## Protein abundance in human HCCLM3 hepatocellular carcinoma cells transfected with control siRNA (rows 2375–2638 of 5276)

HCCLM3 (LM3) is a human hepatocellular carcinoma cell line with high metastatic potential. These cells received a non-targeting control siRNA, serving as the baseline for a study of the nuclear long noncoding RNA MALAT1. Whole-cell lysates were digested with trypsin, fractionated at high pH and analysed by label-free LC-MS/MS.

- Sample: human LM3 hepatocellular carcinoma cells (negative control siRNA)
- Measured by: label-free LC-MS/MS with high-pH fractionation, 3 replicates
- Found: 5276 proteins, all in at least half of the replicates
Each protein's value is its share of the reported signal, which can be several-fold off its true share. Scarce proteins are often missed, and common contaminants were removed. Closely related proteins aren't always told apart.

| rank | gene name | description | share (ppm) | seen in |
| --- | --- | --- | --- | --- |
| 2375 | TYMP | Thymidine phosphorylase | 36 | 3/3 |
| 2376 | COG7 | Conserved oligomeric Golgi complex subunit 7 | 36 | 3/3 |
| 2377 | TRRAP | Transformation/transcription domain-associated protein | 36 | 3/3 |
| 2378 | STK24 | Serine/threonine-protein kinase 24 | 36 | 3/3 |
| 2379 | TMEM11 | Transmembrane protein 11, mitochondrial | 35 | 3/3 |
| 2380 | EIF2D | Eukaryotic translation initiation factor 2D | 35 | 3/3 |
| 2381 | STX7 | Syntaxin-7 | 35 | 3/3 |
| 2382 | SCYL2 | SCY1-like protein 2 | 35 | 3/3 |
| 2383 | BUD31 | Protein BUD31 homolog | 35 | 3/3 |
| 2384 | UTP4 | U3 small nucleolar RNA-associated protein 4 homolog | 35 | 3/3 |
| 2385 | UTRN | Utrophin | 35 | 3/3 |
| 2386 | SEC62 | Translocation protein SEC62 | 35 | 3/3 |
| 2387 | EPS15 | Epidermal growth factor receptor substrate 15 | 35 | 3/3 |
| 2388 | URB2 | Unhealthy ribosome biogenesis protein 2 homolog | 35 | 3/3 |
| 2389 | RTF2 | Replication termination factor 2 | 35 | 3/3 |
| 2390 | NDUFS5 | NADH dehydrogenase [ubiquinone] iron-sulfur protein 5 | 35 | 3/3 |
| 2391 | DBT | Lipoamide acyltransferase component of branched-chain alpha-keto acid dehydrogenase complex, mitochondrial | 35 | 3/3 |
| 2392 | ATP6V1D | V-type proton ATPase subunit D | 35 | 3/3 |
| 2393 | GCC2 | GRIP and coiled-coil domain-containing protein 2 | 35 | 3/3 |
| 2394 | ENO2 | Gamma-enolase | 35 | 3/3 |
| 2395 | HEBP1 | Heme-binding protein 1 | 35 | 3/3 |
| 2396 | PPP1CC | Serine/threonine-protein phosphatase PP1-gamma catalytic subunit | 35 | 3/3 |
| 2397 | RMDN3 | Regulator of microtubule dynamics protein 3 | 35 | 3/3 |
| 2398 | SHC3 | SHC-transforming protein 3 | 35 | 3/3 |
| 2399 | PTBP3 | Polypyrimidine tract-binding protein 3 | 35 | 3/3 |
| 2400 | WASHC2A | WASH complex subunit 2A | 35 | 3/3 |
| 2401 | COPS7A | COP9 signalosome complex subunit 7a | 35 | 3/3 |
| 2402 | THYN1 | Thymocyte nuclear protein 1 | 35 | 3/3 |
| 2403 | TFCP2 | Alpha-globin transcription factor CP2 | 35 | 3/3 |
| 2404 | PHF5A | PHD finger-like domain-containing protein 5A | 35 | 3/3 |
| 2405 | EHD4 | EH domain-containing protein 4 | 35 | 3/3 |
| 2406 | EEF1E1 | Eukaryotic translation elongation factor 1 epsilon-1 | 35 | 3/3 |
| 2407 | RBM34 | RNA-binding protein 34 | 35 | 3/3 |
| 2408 | DHRS1 | Dehydrogenase/reductase SDR family member 1 | 35 | 3/3 |
| 2409 | PEX19 | Peroxisomal biogenesis factor 19 | 35 | 3/3 |
| 2410 | YTHDC2 | 3'-5' RNA helicase YTHDC2 | 35 | 3/3 |
| 2411 | PIGS | GPI-anchor transamidase component PIGS | 35 | 3/3 |
| 2412 | THUMPD3 | tRNA (guanine(6)-N(2))-methyltransferase THUMP3 | 35 | 3/3 |
| 2413 | OSBPL8 | Oxysterol-binding protein-related protein 8 | 35 | 3/3 |
| 2414 | TMTC3 | Protein O-mannosyl-transferase TMTC3 | 35 | 3/3 |
| 2415 | FOXK1 | Forkhead box protein K1 | 35 | 3/3 |
| 2416 | TCIRG1 | V-type proton ATPase 116 kDa subunit a 3 | 35 | 3/3 |
| 2417 | CHLSN | Protein cholesin | 35 | 3/3 |
| 2418 | DTYMK | Thymidylate kinase | 35 | 3/3 |
| 2419 | JUND | Transcription factor JunD | 35 | 3/3 |
| 2420 | SH3GLB2 | Endophilin-B2 | 35 | 3/3 |
| 2421 | CLASP2 | CLIP-associating protein 2 | 35 | 3/3 |
| 2422 | LRRC41 | Leucine-rich repeat-containing protein 41 | 34 | 3/3 |
| 2423 | LTV1 | Protein LTV1 homolog | 34 | 3/3 |
| 2424 | NCOA5 | Nuclear receptor coactivator 5 | 34 | 3/3 |
| 2425 | VWA8 | von Willebrand factor A domain-containing protein 8 | 34 | 3/3 |
| 2426 | FHOD1 | FH1/FH2 domain-containing protein 1 | 34 | 3/3 |
| 2427 | RACGAP1 | Rac GTPase-activating protein 1 | 34 | 3/3 |
| 2428 | UBE2E2 | Ubiquitin-conjugating enzyme E2 E2 | 34 | 3/3 |
| 2429 | TBC1D2 | TBC1 domain family member 2A | 34 | 3/3 |
| 2430 | ALDH5A1 | Succinate-semialdehyde dehydrogenase, mitochondrial | 34 | 3/3 |
| 2431 | NUDT2 | Bis(5'-nucleosyl)-tetraphosphatase [asymmetrical] | 34 | 3/3 |
| 2432 | FARP1 | FERM, ARHGEF and pleckstrin domain-containing protein 1 | 34 | 3/3 |
| 2433 | PAPSS1 | Bifunctional 3'-phosphoadenosine 5'-phosphosulfate synthase 1 | 34 | 3/3 |
| 2434 | PRKRA | Interferon-inducible double-stranded RNA-dependent protein kinase activator A | 34 | 3/3 |
| 2435 | MTX1 | Metaxin-1 | 34 | 3/3 |
| 2436 | LSM4 | U6 snRNA-associated Sm-like protein LSm4 | 34 | 3/3 |
| 2437 | EPB41L1 | Band 4.1-like protein 1 | 34 | 3/3 |
| 2438 | POLR2E | DNA-directed RNA polymerases I, II, and III subunit RPABC1 | 34 | 3/3 |
| 2439 | KLC2 | Kinesin light chain 2 | 34 | 3/3 |
| 2440 | ITGAV | Integrin alpha-V | 34 | 3/3 |
| 2441 | LSM3 | U6 snRNA-associated Sm-like protein LSm3 | 34 | 3/3 |
| 2442 | SDF2L1 | Stromal cell-derived factor 2-like protein 1 | 34 | 3/3 |
| 2443 | NOC4L | Nucleolar complex protein 4 homolog | 34 | 3/3 |
| 2444 | HMCES | Abasic site processing protein HMCES | 34 | 3/3 |
| 2445 | RER1 | Protein RER1 | 34 | 3/3 |
| 2446 | SHMT1 | Serine hydroxymethyltransferase, cytosolic | 34 | 3/3 |
| 2447 | EIPR1 | EARP and GARP complex-interacting protein 1 | 34 | 3/3 |
| 2448 | CDK6 | Cyclin-dependent kinase 6 | 34 | 3/3 |
| 2449 | PARVA | Alpha-parvin | 34 | 3/3 |
| 2450 | CHP1 | Calcineurin B homologous protein 1 | 33 | 3/3 |
| 2451 | TRIM33 | E3 ubiquitin-protein ligase TRIM33 | 33 | 3/3 |
| 2452 | EIF4EBP1 | Eukaryotic translation initiation factor 4E-binding protein 1 | 33 | 3/3 |
| 2453 | LLPH | Protein LLP homolog | 33 | 3/3 |
| 2454 | YY1 | Transcriptional repressor protein YY1 | 33 | 3/3 |
| 2455 | GALNT7 | N-acetylgalactosaminyltransferase 7 | 33 | 3/3 |
| 2456 | SIPA1 | Signal-induced proliferation-associated protein 1 | 33 | 3/3 |
| 2457 | COL5A1 | Collagen alpha-1(V) chain | 33 | 3/3 |
| 2458 | TIA1 | Cytotoxic granule associated RNA binding protein TIA1 | 33 | 3/3 |
| 2459 | JMJD6 | Bifunctional arginine demethylase and lysyl-hydroxylase JMJD6 | 33 | 3/3 |
| 2460 | KIF20A | Kinesin-like protein KIF20A | 33 | 3/3 |
| 2461 | MSH3 | DNA mismatch repair protein Msh3 | 33 | 3/3 |
| 2462 | RNF126 | E3 ubiquitin-protein ligase RNF126 | 33 | 3/3 |
| 2463 | GPATCH4 | G patch domain-containing protein 4 | 33 | 3/3 |
| 2464 | PNO1 | RNA-binding protein PNO1 | 33 | 3/3 |
| 2465 | PXDN | Peroxidasin homolog | 33 | 3/3 |
| 2466 | ATPAF1 | ATP synthase mitochondrial F1 complex assembly factor 1 | 33 | 3/3 |
| 2467 | TTC38 | Tetratricopeptide repeat protein 38 | 33 | 3/3 |
| 2468 | DDX55 | ATP-dependent RNA helicase DDX55 | 33 | 3/3 |
| 2469 | CSNK1A1 | Casein kinase I isoform alpha | 33 | 3/3 |
| 2470 | RNF40 | E3 ubiquitin-protein ligase BRE1B | 33 | 3/3 |
| 2471 | MSTO1 | Protein misato homolog 1 | 33 | 3/3 |
| 2472 | ERGIC3 | Endoplasmic reticulum-Golgi intermediate compartment protein 3 | 33 | 3/3 |
| 2473 | COA6 | Cytochrome c oxidase assembly factor 6 homolog | 33 | 3/3 |
| 2474 | SORBS3 | Vinexin | 33 | 3/3 |
| 2475 | DOCK7 | Dedicator of cytokinesis protein 7 | 33 | 3/3 |
| 2476 | PLD3 | 5'-3' exonuclease PLD3 | 33 | 3/3 |
| 2477 | TUBGCP2 | Gamma-tubulin complex component 2 | 33 | 3/3 |
| 2478 | LOXL2 | Lysyl oxidase homolog 2 | 33 | 3/3 |
| 2479 | APOBEC3C | DNA dC->dU-editing enzyme APOBEC-3C | 33 | 3/3 |
| 2480 | STXBP3 | Syntaxin-binding protein 3 | 32 | 3/3 |
| 2481 | EXOSC4 | Exosome complex component RRP41 | 32 | 3/3 |
| 2482 | MAVS | Mitochondrial antiviral-signaling protein | 32 | 3/3 |
| 2483 | EIF1AD | Probable RNA-binding protein EIF1AD | 32 | 3/3 |
| 2484 | UBAP2 | Ubiquitin-associated protein 2 | 32 | 3/3 |
| 2485 | LAMTOR3 | Ragulator complex protein LAMTOR3 | 32 | 3/3 |
| 2486 | PPP1R14B | Protein phosphatase 1 regulatory subunit 14B | 32 | 3/3 |
| 2487 | RIN1 | Ras and Rab interactor 1 | 32 | 3/3 |
| 2488 | PANK4 | 4'-phosphopantetheine phosphatase | 32 | 3/3 |
| 2489 | RBM17 | Splicing factor 45 | 32 | 3/3 |
| 2490 | SRSF3 | Serine/arginine-rich splicing factor 3 | 32 | 3/3 |
| 2491 | IKBIP | Inhibitor of nuclear factor kappa-B kinase-interacting protein | 32 | 3/3 |
| 2492 | PSMB9 | Proteasome subunit beta type-9 | 32 | 3/3 |
| 2493 | PWP2 | Periodic tryptophan protein 2 homolog | 32 | 3/3 |
| 2494 | SLC25A12 | Electrogenic aspartate/glutamate antiporter SLC25A12, mitochondrial | 32 | 3/3 |
| 2495 | SREK1 | Splicing regulatory glutamine/lysine-rich protein 1 | 32 | 3/3 |
| 2496 | ELOVL5 | Very long chain fatty acid elongase 5 | 32 | 3/3 |
| 2497 | TMEM165 | Putative divalent cation/proton antiporter TMEM165 | 32 | 3/3 |
| 2498 | MAD1L1 | Mitotic spindle assembly checkpoint protein MAD1 | 32 | 3/3 |
| 2499 | GYG1 | Glycogenin-1 | 32 | 3/3 |
| 2500 | ATP6AP1 | V-type proton ATPase subunit S1 | 32 | 3/3 |
| 2501 | GSS | Glutathione synthetase | 32 | 3/3 |
| 2502 | NHP2 | H/ACA ribonucleoprotein complex subunit 2 | 32 | 3/3 |
| 2503 | MCRIP2 | MAPK regulated corepressor interacting protein 2 | 32 | 3/3 |
| 2504 | SLC12A2 | Solute carrier family 12 member 2 | 32 | 3/3 |
| 2505 | LRSAM1 | E3 ubiquitin-protein ligase LRSAM1 | 32 | 3/3 |
| 2506 | ITM2B | Integral membrane protein 2B | 32 | 3/3 |
| 2507 | SCAMP2 | Secretory carrier-associated membrane protein 2 | 32 | 3/3 |
| 2508 | SLCO4A1 | Solute carrier organic anion transporter family member 4A1 | 32 | 3/3 |
| 2509 | OSBPL11 | Oxysterol-binding protein-related protein 11 | 32 | 3/3 |
| 2510 | NCEH1 | Neutral cholesterol ester hydrolase 1 | 32 | 3/3 |
| 2511 | ANKHD1 | Ankyrin repeat and KH domain-containing protein 1 | 32 | 3/3 |
| 2512 | TAX1BP3 | Tax1-binding protein 3 | 32 | 3/3 |
| 2513 | TCF25 | Ribosome quality control complex subunit TCF25 | 31 | 3/3 |
| 2514 | HNMT | Histamine N-methyltransferase | 31 | 3/3 |
| 2515 | SIRT1 | NAD-dependent protein deacetylase sirtuin-1 | 31 | 3/3 |
| 2516 | AK6 | Adenylate kinase isoenzyme 6 | 31 | 3/3 |
| 2517 | TAP2 | Antigen peptide transporter 2 | 31 | 3/3 |
| 2518 | ZPR1 | Zinc finger protein ZPR1 | 31 | 3/3 |
| 2519 | SRPK2 | SRSF protein kinase 2 | 31 | 3/3 |
| 2520 | MRPL19 | Large ribosomal subunit protein bL19m | 31 | 3/3 |
| 2521 | APPL1 | DCC-interacting protein 13-alpha | 31 | 3/3 |
| 2522 | PRIM1 | DNA primase small subunit | 31 | 3/3 |
| 2523 | RNASEH2C | Ribonuclease H2 subunit C | 31 | 3/3 |
| 2524 | MRPL10 | Large ribosomal subunit protein uL10m | 31 | 2/3 |
| 2525 | DDX31 | ATP-dependent DNA helicase DDX31 | 31 | 3/3 |
| 2526 | FASTKD2 | FAST kinase domain-containing protein 2, mitochondrial | 31 | 3/3 |
| 2527 | GLYR1 | Cytokine-like nuclear factor N-PAC | 31 | 3/3 |
| 2528 | CDK12 | Cyclin-dependent kinase 12 | 31 | 3/3 |
| 2529 | PAPOLA | Poly(A) polymerase alpha | 31 | 3/3 |
| 2530 | ADPGK | ADP-dependent glucokinase | 31 | 3/3 |
| 2531 | CZIB | CXXC motif containing zinc binding protein | 31 | 3/3 |
| 2532 | SBNO1 | Protein strawberry notch homolog 1 | 31 | 3/3 |
| 2533 | FAM136A | Protein FAM136A | 31 | 3/3 |
| 2534 | RBBP9 | Serine hydrolase RBBP9 | 31 | 3/3 |
| 2535 | SERF2 | Small EDRK-rich factor 2 | 31 | 3/3 |
| 2536 | BIRC6 | Dual E2 ubiquitin-conjugating enzyme/E3 ubiquitin-protein ligase BIRC6 | 31 | 3/3 |
| 2537 | OXA1L | Mitochondrial inner membrane protein OXA1L | 31 | 3/3 |
| 2538 | IKBKG | NF-kappa-B essential modulator | 31 | 3/3 |
| 2539 | IVNS1ABP | Influenza virus NS1A-binding protein | 31 | 3/3 |
| 2540 | ARID2 | AT-rich interactive domain-containing protein 2 | 31 | 3/3 |
| 2541 | KDELR1/KDELR2 | ER lumen protein-retaining receptor 1 | 31 | 3/3 |
| 2542 | IDH2 | Isocitrate dehydrogenase [NADP], mitochondrial | 31 | 3/3 |
| 2543 | CTSA | Lysosomal protective protein | 31 | 3/3 |
| 2544 | CNOT3 | CCR4-NOT transcription complex subunit 3 | 31 | 3/3 |
| 2545 | TM9SF3 | Transmembrane 9 superfamily member 3 | 31 | 3/3 |
| 2546 | SEPTIN6 | Septin-6 | 31 | 3/3 |
| 2547 | ADARB1 | Double-stranded RNA-specific editase 1 | 31 | 3/3 |
| 2548 | SMAP1 | Stromal membrane-associated protein 1 | 31 | 3/3 |
| 2549 | PRCC | Proline-rich protein PRCC | 31 | 3/3 |
| 2550 | HYI | Putative hydroxypyruvate isomerase | 31 | 2/3 |
| 2551 | RIGI | Antiviral innate immune response receptor RIG-I | 31 | 3/3 |
| 2552 | RSF1 | Remodeling and spacing factor 1 | 31 | 3/3 |
| 2553 | NDUFS6 | NADH dehydrogenase [ubiquinone] iron-sulfur protein 6, mitochondrial | 31 | 3/3 |
| 2554 | TMED4 | Transmembrane emp24 domain-containing protein 4 | 30 | 3/3 |
| 2555 | SHC1 | SHC-transforming protein 1 | 30 | 3/3 |
| 2556 | INTS1 | Integrator complex subunit 1 | 30 | 3/3 |
| 2557 | ANKRD28 | Serine/threonine-protein phosphatase 6 regulatory ankyrin repeat subunit A | 30 | 3/3 |
| 2558 | OSBPL9 | Oxysterol-binding protein-related protein 9 | 30 | 3/3 |
| 2559 | CDC42SE2 | CDC42 small effector protein 2 | 30 | 2/3 |
| 2560 | HUS1 | Checkpoint protein HUS1 | 30 | 3/3 |
| 2561 | CAMSAP2 | Calmodulin-regulated spectrin-associated protein 2 | 30 | 3/3 |
| 2562 | STK38 | Serine/threonine-protein kinase 38 | 30 | 3/3 |
| 2563 | LAMB3 | Laminin subunit beta-3 | 30 | 3/3 |
| 2564 | BRK1 | Protein BRICK1 | 30 | 2/3 |
| 2565 | UQCR10 | Cytochrome b-c1 complex subunit 9 | 30 | 3/3 |
| 2566 | NDUFA2 | NADH dehydrogenase [ubiquinone] 1 alpha subcomplex subunit 2 | 30 | 3/3 |
| 2567 | CMC2 | COX assembly mitochondrial protein 2 homolog | 30 | 3/3 |
| 2568 | EXOSC3 | Exosome complex component RRP40 | 30 | 3/3 |
| 2569 | PKN1 | Serine/threonine-protein kinase N1 | 30 | 3/3 |
| 2570 | UBE2O | (E3-independent) E2 ubiquitin-conjugating enzyme | 30 | 3/3 |
| 2571 | STAMBP | STAM-binding protein | 30 | 3/3 |
| 2572 | COX7A2 | Cytochrome c oxidase subunit 7A2, mitochondrial | 30 | 2/3 |
| 2573 | RABL6 | Rab-like protein 6 | 30 | 3/3 |
| 2574 | KRI1 | Protein KRI1 homolog | 30 | 3/3 |
| 2575 | NFS1 | Cysteine desulfurase | 30 | 3/3 |
| 2576 | PTGFRN | Prostaglandin F2 receptor negative regulator | 30 | 3/3 |
| 2577 | KNOP1 | Lysine-rich nucleolar protein 1 | 29 | 3/3 |
| 2578 | SEC11A | Signal peptidase complex catalytic subunit SEC11A | 29 | 3/3 |
| 2579 | TRAM1 | Translocating chain-associated membrane protein 1 | 29 | 3/3 |
| 2580 | PIP4P1 | Type 1 phosphatidylinositol 4,5-bisphosphate 4-phosphatase | 29 | 3/3 |
| 2581 | EIF2B5 | Translation initiation factor eIF2B subunit epsilon | 29 | 3/3 |
| 2582 | HERC4 | Probable E3 ubiquitin-protein ligase HERC4 | 29 | 3/3 |
| 2583 | MCAM | Cell surface glycoprotein MUC18 | 29 | 3/3 |
| 2584 | BUD23 | 18S rRNA (guanine-N(7))-methyltransferase | 29 | 3/3 |
| 2585 | WASHC4 | WASH complex subunit 4 | 29 | 3/3 |
| 2586 | FOSL2 | Fos-related antigen 2 | 29 | 3/3 |
| 2587 | NT5C | 5'(3')-deoxyribonucleotidase, cytosolic type | 29 | 3/3 |
| 2588 | USP48 | Ubiquitin carboxyl-terminal hydrolase 48 | 29 | 3/3 |
| 2589 | MEMO1 | Protein MEMO1 | 29 | 3/3 |
| 2590 | FRG1 | Protein FRG1 | 29 | 3/3 |
| 2591 | PDF | Peptide deformylase, mitochondrial | 29 | 3/3 |
| 2592 | RFC1 | Replication factor C subunit 1 | 29 | 3/3 |
| 2593 | PPFIA1 | Liprin-alpha-1 | 29 | 3/3 |
| 2594 | CDK5RAP3 | CDK5 regulatory subunit-associated protein 3 | 29 | 3/3 |
| 2595 | KLHL13 | Kelch-like protein 13 | 29 | 3/3 |
| 2596 | UBE2Q1 | Ubiquitin-conjugating enzyme E2 Q1 | 29 | 3/3 |
| 2597 | THOC7 | THO complex subunit 7 | 29 | 3/3 |
| 2598 | CPSF3 | Cleavage and polyadenylation specificity factor subunit 3 | 29 | 3/3 |
| 2599 | QKI | KH domain-containing RNA-binding protein QKI | 29 | 3/3 |
| 2600 | CD63 | CD63 antigen | 29 | 3/3 |
| 2601 | VPS36 | Vacuolar protein-sorting-associated protein 36 | 29 | 3/3 |
| 2602 | WAC | WW domain-containing adapter protein with coiled-coil | 29 | 3/3 |
| 2603 | ROCK1 | Rho-associated protein kinase 1 | 29 | 3/3 |
| 2604 | GMFB | Glia maturation factor beta | 29 | 3/3 |
| 2605 | UHRF1 | E3 ubiquitin-protein ligase UHRF1 | 29 | 3/3 |
| 2606 | ZNF598 | E3 ubiquitin-protein ligase ZNF598 | 29 | 3/3 |
| 2607 | ARHGEF7 | Rho guanine nucleotide exchange factor 7 | 29 | 3/3 |
| 2608 | RTN3 | Reticulon-3 | 29 | 3/3 |
| 2609 | RBM12B | RNA-binding protein 12B | 29 | 3/3 |
| 2610 | MCU | Calcium uniporter protein, mitochondrial | 28 | 3/3 |
| 2611 | NHERF2 | Na(+)/H(+) exchange regulatory cofactor NHE-RF2 | 28 | 3/3 |
| 2612 | FLAD1 | FAD synthase | 28 | 3/3 |
| 2613 | ABHD17B | Alpha/beta hydrolase domain-containing protein 17B | 28 | 3/3 |
| 2614 | CDC27 | Cell division cycle protein 27 homolog | 28 | 3/3 |
| 2615 | RPS27L | Ribosomal protein eS27-like | 28 | 3/3 |
| 2616 | MON2 | Protein MON2 homolog | 28 | 3/3 |
| 2617 | MRPL24 | Large ribosomal subunit protein uL24m | 28 | 3/3 |
| 2618 | ELMO2 | Engulfment and cell motility protein 2 | 28 | 3/3 |
| 2619 | UBR5 | E3 ubiquitin-protein ligase UBR5 | 28 | 3/3 |
| 2620 | PPP2R5A | Serine/threonine-protein phosphatase 2A 56 kDa regulatory subunit alpha isoform | 28 | 3/3 |
| 2621 | PREPL | Prolyl endopeptidase-like | 28 | 3/3 |
| 2622 | PARP9 | Protein mono-ADP-ribosyltransferase PARP9 | 28 | 3/3 |
| 2623 | CEP170 | Centrosomal protein of 170 kDa | 28 | 3/3 |
| 2624 | MBD2 | Methyl-CpG-binding domain protein 2 | 28 | 3/3 |
| 2625 | ADPRS | ADP-ribosylhydrolase ARH3 | 28 | 3/3 |
| 2626 | HSPB8 | Heat shock protein beta-8 | 28 | 3/3 |
| 2627 | C2orf49 | Ashwin | 28 | 3/3 |
| 2628 | WDR47 | WD repeat-containing protein 47 | 28 | 3/3 |
| 2629 | CWC15 | Spliceosome-associated protein CWC15 homolog | 28 | 3/3 |
| 2630 | CNOT7 | CCR4-NOT transcription complex subunit 7 | 28 | 3/3 |
| 2631 | PATL1 | Protein PAT1 homolog 1 | 28 | 3/3 |
| 2632 | RRAS2 | Ras-related protein R-Ras2 | 28 | 3/3 |
| 2633 | TMEM205 | Transmembrane protein 205 | 28 | 3/3 |
| 2634 | TNS3 | Tensin-3 | 28 | 3/3 |
| 2635 | ECHDC1 | Ethylmalonyl-CoA decarboxylase | 28 | 3/3 |
| 2636 | MRPL49 | Large ribosomal subunit protein mL49 | 28 | 3/3 |
| 2637 | BRCC3 | Lys-63-specific deubiquitinase BRCC36 | 28 | 3/3 |
| 2638 | FNBP1L | Formin-binding protein 1-like | 28 | 3/3 |